Hyaluronan binding protein 4 (HABP4) in Chlorocebus sabaeus [A0A0D9R310]

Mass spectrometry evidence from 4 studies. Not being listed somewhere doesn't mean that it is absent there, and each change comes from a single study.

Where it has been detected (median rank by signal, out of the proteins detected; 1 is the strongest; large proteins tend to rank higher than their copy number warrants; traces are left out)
Vero E6 cells (Chlorocebus sabaeus with Severe acute respiratory syndrome coronavirus 2) [#2400 of 4400 (3 studies, 2400 to 2600)]
Vero E6 cells [#2600 of 5100 (2 studies, 2400 to 2800)]
COS-7 cells [#3800 of 7900 (1 study)]